corA Magnesium/cobalt transport protein in Pseudomonas aeruginosa

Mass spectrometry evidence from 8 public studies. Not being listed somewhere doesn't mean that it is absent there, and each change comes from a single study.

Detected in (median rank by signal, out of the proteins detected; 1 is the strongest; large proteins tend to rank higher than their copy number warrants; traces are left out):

* cultured cells (Pseudomonas aeruginosa with Pseudomonas phage WCHPA-P1); #1500 of 3400 (1 study)
* cultured cells; #1900 of 3800 (6 studies, 1300 to 2400)

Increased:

* carbenicillin (4 h) vs untreated 4 h control, in Pseudomonas aeruginosa clinical isolate LESB58 grown in cation-adjusted Mueller-Hinton broth: 1.9-fold (n=4)

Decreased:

* hydrogen peroxide (2 h) vs untreated 2 h control, in Pseudomonas aeruginosa clinical isolate LESB58 grown in cation-adjusted Mueller-Hinton broth: 1.6-fold (n=4)
* nutrient-replete growth vs 48 h nitrogen starvation, in Pseudomonas aeruginosa UCBPP-PA14 cells in MOPS minimal medium: 1.6-fold (n=4)